# Gallus gallus PCI domain-containing protein (LENG8)

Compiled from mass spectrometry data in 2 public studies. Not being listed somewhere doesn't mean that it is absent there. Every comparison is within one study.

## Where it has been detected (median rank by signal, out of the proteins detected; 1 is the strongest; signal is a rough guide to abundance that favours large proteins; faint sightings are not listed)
bursa of Fabricius (Gallus gallus with Reticuloendotheliosis virus)  rank 1900 of 5600 (1 study)

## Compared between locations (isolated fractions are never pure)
Gallus gallus embryo cells | migrasomes (collagen) vs cell body | 2.4× lower (n=3)
Gallus gallus embryo cells | migrasomes (trypsin) vs cell body | 2.4× lower (n=2)